Piga, Phosphatidylinositol N-acetylglucosaminyltransferase subunit A, Mus musculus [Q64323]

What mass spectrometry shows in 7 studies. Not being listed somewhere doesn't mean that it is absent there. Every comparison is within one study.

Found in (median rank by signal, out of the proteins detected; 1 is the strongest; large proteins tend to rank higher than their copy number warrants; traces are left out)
- blood plasma | #660 of 2400 (1 study)
- testis | #5700 of 8400 (1 study)
- kidney | #7300 of 11000 (1 study)
- liver | #7300 of 11000 (1 study)

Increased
- wild-type C. rodentium-attached cells (6 dpi) vs uninfected — EpCAM+ colonic epithelial cells sorted from distal colon of C57BL/6 mice — 1.3× (n=3)
- CRM12 C. rodentium-attached cells (6 dpi) vs uninfected — EpCAM+ colonic epithelial cells sorted from distal colon of C57BL/6 mice — 1.3× (n=3)
- Usp30 knockout vs wild type, IL-2 maintained — in vitro activated cytotoxic T lymphocytes from mouse, maintained in IL-2 — 1.5× (n=4)
- zygotene vs leptotene spermatocytes — sorted male germ cells from mouse testis — 2.4× (n=3)
- hypoxia vs normoxia, wild type — murine T cells — 2.1× (n=4)